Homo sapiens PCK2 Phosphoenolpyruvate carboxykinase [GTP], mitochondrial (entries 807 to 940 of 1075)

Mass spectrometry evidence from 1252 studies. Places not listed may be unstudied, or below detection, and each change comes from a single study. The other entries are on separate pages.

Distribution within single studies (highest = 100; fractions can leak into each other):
- MCF10A cells 100, BT-549 cells 41, MDA-MB-231 cells 33
- terminal ileum 100, proximal colon 9, distal colon 8
- fractions of HEK293T cells: SEC61b-positive ER membrane vesicles 100, microsomes 23, whole 23
- fractions of MDA-MB-231 cells: motile vesicles 100, small extracellular vesicles 49, blebbisomes 34, large extracellular vesicles 20

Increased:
- human 22Rv1 prostate cancer cells vs human RWPE-1 benign prostate epithelial cells; 22Rv1 prostate cancer cells vs benign RWPE-1 cells, both in MEM: 1.7-fold (n=3)
- human A375 melanoma cells; BRAF inhibitor-resistant vs sensitive A375 cells: 2.2-fold (n=3)
- human A375 melanoma cells; vemurafenib (24 h) vs untreated: 2.3-fold (n=3)
- human A431 epidermoid carcinoma cells; gefitinib (48 h) vs untreated, both with BCL6 siRNA: 1.4-fold (n=3)
- human A549 lung adenocarcinoma cells pre-treated with interferon alpha; RTCB knockout vs non-targeting control, both pre-treated with interferon alpha: 2.9-fold (n=4)
- differentiated polarized monolayers of human ARPE-19 cells; LPS (24 h) vs untreated: 1.8-fold (n=3)
- surgically resected breast tissue from patients with triple-negative breast cancer; triple-negative breast tumor vs matched adjacent non-tumor tissue: 2-fold (n=9)
- differentiated epithelial cells of human colon organoids grown in vitro vs stem cells of human colon organoids grown in vitro; differentiated cells vs stem cells: 1.6-fold (n=3)
- human colorectal cancer patient-derived organoid cells; IKKα knockout vs wild type: 2-fold (n=3)
- primary human coronary artery endothelial cells cultured for 7 days; 1% O2 vs 20% O2 for 7 days: 1.5-fold (n=5)
- cultured human cells (FamC set); Torin plus CK2 inhibitor vs Torin alone: 1.3-fold (n=4)
- cultured human cells (FamB set); Torin plus CK2 inhibitor vs Torin alone: 1.3-fold (n=4)
- human cultured cells; cysteine vs untreated: 1.9-fold (n=3)
- FACS-sorted erythroid cells from in vitro differentiation of human CD34+ hematopoietic stem and progenitor cells; polychromatophilic stage vs late basophilic stage: 1.6-fold (n=4)
- human EW-7 Ewing sarcoma cells with doxycycline-inducible EWSR1-FLI1 shRNA; doxycycline-induced EWSR1-FLI1 knockdown vs untreated: 2.1-fold (n=3)
- human gingival fibroblasts cultured in vitro; HSV-1 infection 72 h vs 0 h: 1.5-fold (n=3)
- human HCT116 cells with auxin-inducible degron-tagged UPF1; auxin-induced UPF1 depletion (18 h) vs DMSO: 1.8-fold (n=5)
- human HCT116 cells with auxin-inducible degron-tagged UPF1; auxin-induced UPF1 depletion (24 h) vs DMSO: 1.7-fold (n=4)
- human HCT15 colon cancer cells; 0.2 mM palmitic acid (24 h) vs BSA vehicle: 1.7-fold (n=6)
- human HEK293 cells; MRPS27 knockout vs wild type: 44-fold (n=4)
- human HEK293 cells; MRPS31 knockout vs wild type: 9.5-fold (n=4)
- human HEK293 cells; Tim8b knockout vs wild type, both untreated: 2.4-fold (n=3)
- human HEK293 Flp-In T-REx cells; ATP5MG-tFT expression vs no fusion protein: 2.6-fold (n=4)
- human HEK293 Flp-In T-REx cells; ATP5MG-tFT vs ILE-Deg-tFT expression: 2.4-fold (n=4)
- human HEK293 cells; MFN2 knockout vs wild type: 1.9-fold (n=5)
- human HEK293 cells; ATP5F1B knockout vs wild type: 2.4-fold (n=3)
- human HEK293 cells; SDHA knockout vs control: 3.6-fold (n=3)
- human HEK293 wild-type cells; hypoxia (1% O2, 1 week) vs normoxia (21% O2): 3.1-fold (n=3)
- human HEK cells with inducible His-tagged AFG3L2; doxycycline-induced wild-type AFG3L2 vs uninduced (DMSO): 2-fold (n=5)
- human HEK cells with inducible His-tagged AFG3L2; doxycycline-induced AFG3L2 E408Q vs uninduced (DMSO): 1.9-fold (n=5)
- human HEK cells with inducible His-tagged SPG7; doxycycline-induced wild-type SPG7 vs uninduced (DMSO): 2.2-fold (n=5)
- human HEK cells with inducible His-tagged SPG7; doxycycline-induced SPG7 E409Q vs uninduced (DMSO): 4.8-fold (n=5)
- human HEK293T cells; DMAC1 knockout vs wild type: 7.5-fold (n=3)
- human HEK293T cells; FOXRED1 knockout vs wild type: 2.2-fold (n=3)
- human HEK293T cells; NDUFA8 knockout vs wild type: 6-fold (n=3)
- human HEK293T cells; NDUFAF1 knockout vs wild type: 3.5-fold (n=3); this study has 7 more such comparisons
- human hematopoietic stem cells cultured ex vivo; day 11 vs day 7 of culture: 3.5-fold (n=4)
- culture medium of differentiated human HepaRG cells; 10 µM tebufenpyrad (24 h) vs DMSO solvent control: 2.1-fold (n=3)
- human induced pluripotent stem cells undergoing hepatogenic differentiation; day 12 of HC3X differentiation vs day 0 undifferentiated: 3.3-fold (n=4)
- human induced pluripotent stem cells undergoing hepatogenic differentiation; day 20 of HC3X differentiation vs day 0 undifferentiated: 3.2-fold (n=4)
- human HFF-1 foreskin fibroblasts; HCMV infection (72 h) vs mock, in ZAP knockout cells: 1.8-fold (n=4)
- human HMC3 microglial cells; narciclasine (24 h) vs DMSO: 1.7-fold (n=3)
- human HMC3 microglial cells; Torin2 (24 h) vs DMSO: 1.8-fold (n=3)
- human HT29 colorectal cancer cells; PHD2 and GSTP1 double knockout vs control: 3.4-fold (n=3)
- human HT-29 colorectal adenocarcinoma cells; 25 µM mitragynine (24 h) vs DMSO vehicle: 1.5-fold (n=5)
- human HT-29 colorectal adenocarcinoma cells; 50 µM mitragynine (24 h) vs DMSO vehicle: 1.7-fold (n=5)
- human Huh7 hepatoma cells; MERS-CoV infection (24 h) vs mock: 1.3-fold (n=3)
- human Huh7 cells; 10 µM DUBTAC A1 (48 h) vs DMSO: 3.4-fold (n=3)
- human Huh7 hepatoma cells; 10 mM FAC vs untreated: 1.5-fold (n=4)
- human HUVEC-CS endothelial cells cultured in SILAC medium; hypoxia (24 h) vs normoxia, both vehicle control: 2.3-fold (n=3)
- human imBMEP-A immortalized bone marrow erythroid progenitor cells; day 7 vs day 0 of differentiation: 2.4-fold (n=8)
- proliferative early-passage human IMR90 lung fibroblasts; serum starvation (0.01% FBS, 1 day) vs complete medium: 5.9-fold (n=3)
- induced hepatocytes differentiated from human iPSCs in culture vs human induced pluripotent stem cells; induced hepatocytes vs iPSCs, both control: 3.8-fold (n=5)
- H9 human embryonic stem cells differentiating into induced neurons by NGN2 induction; day 2 vs day 0 of neuronal differentiation: 1.6-fold (n=2)
- H9 human embryonic stem cells differentiating into induced neurons by NGN2 induction; day 4 vs day 0 of neuronal differentiation: 1.5-fold (n=2)
- human iPSC-derived cells carrying doxycycline-inducible NGN2, cultured feeder-free; day 7 of neuronal induction vs undifferentiated iPSCs: 4-fold (n=3)
- human iPSC-derived cells carrying doxycycline-inducible NGN2, cultured feeder-free; day 14 of neuronal induction vs undifferentiated iPSCs: 4.1-fold (n=3)
- infrarenal abdominal aorta tissue from human adults; aneurysm tissue without thrombus vs control aorta: 3.2-fold (n=5)
- human KOLF2.1J iPSCs differentiated into neurons in culture; day 3 of neuronal differentiation vs undifferentiated iPSCs: 2-fold (n=5)
- human KOLF2.1J iPSCs differentiated into neurons in culture; day 7 of neuronal differentiation vs undifferentiated iPSCs: 1.7-fold (n=5)
- human KOLF2.1J iPSCs differentiated into neurons in culture; day 10 of neuronal differentiation vs undifferentiated iPSCs: 1.5-fold (n=5)
- human NGN3-inducible iPSC-derived neurons (NGN3m line) differentiated in culture; day 5 vs day 0 of doxycycline-induced NGN3 differentiation: 2.4-fold (n=3)
- human NGN3-inducible iPSC-derived neurons (NGN3m line) differentiated in culture; day 5 vs day 3 of doxycycline-induced NGN3 differentiation: 2.3-fold (n=3)
- human Ff-I01 iPSCs differentiated into hepatocyte-like cells in 2D culture; day 13 of differentiation vs day 0 iPSCs: 1.6-fold (n=3)
- human Ff-I01 iPSCs differentiated into hepatocyte-like cells in 2D culture; day 17 of differentiation vs day 0 iPSCs: 6.4-fold (n=2)
- human Ff-I01 iPSCs differentiated into hepatocyte-like cells in 2D culture; day 21 of differentiation vs day 0 iPSCs: 3.1-fold (n=3)
- human jejunal enteroids derived from adult stem cells; basal-out suspension culture vs Matrigel culture, both in differentiation medium for 6 days: 3.3-fold (n=4)
- human jejunal enteroids derived from adult stem cells; apical-out suspension culture vs Matrigel culture, both in differentiation medium for 6 days: 7-fold (n=4)
- human K562 cells with SNORD127 gene inactivated; PMA vs untreated, in SNORD127-inactivated cells: 1.5-fold (n=3)
- human K562 cells with SNORD91A gene inactivated; PMA vs untreated, in SNORD91A-inactivated cells: 1.5-fold (n=4)
- human imatinib-resistant ImR K562 cells transduced with shRNA; LIN28A shRNA knockdown vs scrambled shRNA: 1.3-fold (n=3)
- immortalized human KM155C25 skeletal muscle satellite cells; differentiation day 3 (72 h) vs proliferating myoblasts (day -1): 1.4-fold (n=3)
- immortalized human KM155C25 skeletal muscle satellite cells; differentiation day 4 (96 h) vs proliferating myoblasts (day -1): 1.9-fold (n=3)
- fresh-frozen tumour tissue from patients with liver or bile duct cancers; hepatocellular carcinoma vs intrahepatic cholangiocarcinoma on normal liver: 6.1-fold (n=6)
- human LNCaP prostate cancer cells grown as 3D organoids in matrix; bicalutamide-resistant vs parental: 2-fold (n=4)
- human LNCaP prostate cancer cells grown as 3D organoids in matrix; apalutamide-resistant vs parental: 2.7-fold (n=4)
- human LNCaP prostate cancer cells vs human RWPE-1 benign prostate epithelial cells; LNCaP prostate cancer cells vs benign RWPE-1 cells, both in MEM: 5.1-fold (n=3)
- human LNCaP cells; compound T (48 h) vs DMSO: 1.8-fold (n=3)
- human LUHMES cells differentiated towards neurons in culture; day 15 of differentiation vs day 0, wild type: 2.2-fold (n=3)
- monocyte-derived myeloid cells from healthy human blood donors vs monocytes from healthy human blood donors; M1 macrophages vs monocytes: 4.7-fold (n=3)
- monocyte-derived myeloid cells from healthy human blood donors vs monocytes from healthy human blood donors; M2 macrophages vs monocytes: 2.9-fold (n=3)
- human MCF7 breast cancer cells; long-term estrogen-deprived (LTED) vs parental, both serum-starved and unstimulated: 1.8-fold (n=3)
- human MCF7 breast cancer cells; long-term estrogen deprivation vs parental regular medium: 1.5-fold (n=3)
- human MHH-ES-1 Ewing sarcoma cells with doxycycline-inducible EWSR1-FLI1 shRNA; doxycycline-induced EWSR1-FLI1 knockdown vs untreated: 1.7-fold (n=3)
- human MIA PaCa-2 pancreatic cancer cells; JPH203 vs untreated: 1.5-fold (n=3)
- human MM.1S multiple myeloma cells; E14 (1 µM, 18 h) vs DMSO: 1.8-fold (n=4)
- monocyte-derived myeloid cells from healthy human blood donors; CAF-induced MDSC vs immature dendritic cells: 2.4-fold (n=3)
- primary human myotubes differentiated in culture from skeletal muscle myoblasts in serum-free medium; day 10 vs day 1 of differentiation, without IGF1: 1.5-fold (n=4)
- primary human myotubes differentiated in culture from skeletal muscle myoblasts in serum-free medium; day 10 vs day 1 of differentiation, with IGF1: 2.4-fold (n=4)
- chromatin-enriched fraction of human H9 naive pluripotent stem cells; DNMT3L knockout vs wild type: 2.7-fold (n=3)
- human NCI-H1944 lung adenocarcinoma cells; IFN-γ (48 h) vs no IFN-γ, both with PTP4A1 siRNA: 1.4-fold (n=3)
- human OCI-Ly8 diffuse large B cell lymphoma cells; EZH2 inhibitor vs DMSO: 1.6-fold (n=4)
- human OCI-Ly8 diffuse large B cell lymphoma cells; DOT1L inhibitor plus EZH2 inhibitor vs DMSO: 1.7-fold (n=4)
- human OE33 oesophageal adenocarcinoma cells; radioresistant OE33R vs parental radiosensitive OE33P: 1.6-fold (n=4)
- human OMM2.5 uveal melanoma cells expressing Cas9 with a doxycycline-inducible CDS2 sgRNA; doxycycline-induced CDS2 knockout vs DMSO vehicle: 2.5-fold (n=3)
- human OVCAR8 ovarian cancer cells; LDN-57444 (10 µM, 48 h) vs DMSO control: 1.8-fold (n=4)
- human PANC-1 pancreatic carcinoma cells; vvDD-IL2 vaccinia virus infection vs mock: 1.4-fold (n=4)
- pancreatic cells differentiated in vitro from human embryonic stem cell line HUES8; day 59 duct-like organoids vs day 13 pancreatic progenitors: 3.7-fold (n=3)
- human PaTu-8902 pancreatic cancer cells; 5 uM brequinar (7 days) vs DMSO: 1.6-fold (n=3)
- human PC3 cells; compound T (48 h) vs DMSO: 2.6-fold (n=3)
- human PC-3 prostate cancer cells; β-boswellic acid (50 µM, 48 h) vs untreated: 2.3-fold (n=3)
- human RD-ES Ewing sarcoma cells with doxycycline-inducible EWSR1-FLI1 shRNA; doxycycline-induced EWSR1-FLI1 knockdown vs untreated: 1.9-fold (n=3)
- human ReNcell neural stem cells differentiated into neurons; day 3 vs day 0 of neuronal induction, 3D culture: 1.3-fold (n=2)
- human ReNcell neural stem cells differentiated into neurons; day 18 vs day 0 of neuronal induction, 3D culture: 1.4-fold (n=2)
- in vitro differentiated human SGBS adipocytes; 10 µM TCBPA vs DMSO (8 days): 2.7-fold (n=4)
- human SH-SY5Y neuroblastoma cells; differentiation for 10 days vs undifferentiated, wild type: 2.3-fold (n=3)
- human SK-ES-1 Ewing sarcoma cells with doxycycline-inducible EWSR1-FLI1 shRNA; doxycycline-induced EWSR1-FLI1 knockdown vs untreated: 1.8-fold (n=3)
- full-thickness skin biopsies from leg wounds of healthy older adults; 2 days after wounding vs 1 day after wounding: 1.4-fold (n=14)
- human SK-MEL-2 melanoma cells; CDS2 knockout vs control sgRNA: 1.8-fold (n=4)
- patient-derived SU-DIPGXIII diffuse midline glioma cells; FB23-2 (8 µM, 24 h) vs DMSO: 2.2-fold (n=3)
- human SW1222 colorectal cancer cells; hypoxia vs normoxia, both at pH 7.4: 1.6-fold (n=3)
- human SW620 colorectal adenocarcinoma cells vs human SW480 colorectal adenocarcinoma cells; SW620 vs SW480 cells: 2.7-fold (n=3)
- in vitro stimulated primary human T cells; chronic vs acute stimulation at day 6: 1.6-fold (n=3)
- in vitro stimulated primary human T cells; chronic vs acute stimulation at day 8: 2.2-fold (n=3)
- intact dorsal forebrain-enriched telencephalic organoids grown from human H9 embryonic stem cells; day 60 vs day 40: 1.6-fold (n=3)
- PMA-differentiated human THP-1 macrophages vs human THP-1 cells; PMA-differentiated M0 macrophages vs undifferentiated THP-1 monocytes: 2.8-fold (n=3)
- human U-2 OS osteosarcoma cells; CPSF6 knockdown vs non-silencing control, both at 37 °C: 1.8-fold (n=4)
- human U-2 OS osteosarcoma cells; CPSF6 knockdown vs non-silencing control, both at 39 °C: 1.5-fold (n=4)
- primary human umbilical vein endothelial cells (HUVEC); 0.5 mM glyoxal (48 h) vs untreated: 2-fold (n=4)
- primary human umbilical vein endothelial cells (HUVEC); 1 mM glyoxal (48 h) vs untreated: 2.2-fold (n=4)
- primary human umbilical vein endothelial cells (HUVEC) cultured in vitro; 1 mM glyoxal (48 h) vs untreated: 1.8-fold (n=4)

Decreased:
- human 22Rv1 prostate cancer cells; PeS-9 (4 µM, 48 h) vs DMSO vehicle: 1.7-fold (n=3)
- ascending colon biopsies from pediatric patients; ulcerative colitis affected area vs control: 1.7-fold (n=30)
- ascending colon biopsies from pediatric patients; Crohn's disease affected area vs non-affected area: 1.7-fold (n=32)
- primary B cells isolated from human peripheral blood and cultured; EBV infection (2 days) vs uninfected: 1.4-fold (n=3)
- primary B cells isolated from human peripheral blood and cultured; EBV infection (7 days) vs uninfected: 1.5-fold (n=3)
- primary B cells isolated from human peripheral blood and cultured; EBV infection (14 days) vs uninfected: 1.6-fold (n=3)
- primary B cells isolated from human peripheral blood and cultured; EBV infection (28 days) vs uninfected: 1.6-fold (n=3)
- human BT-549 breast cancer cells vs human MCF-10A breast epithelial cells; BT-549 triple-negative breast cancer cells vs non-tumorigenic MCF-10A cells: 2.4-fold (n=9)
- human C3A hepatocellular carcinoma cells; 3D culture vs 2D culture: 2-fold (n=3)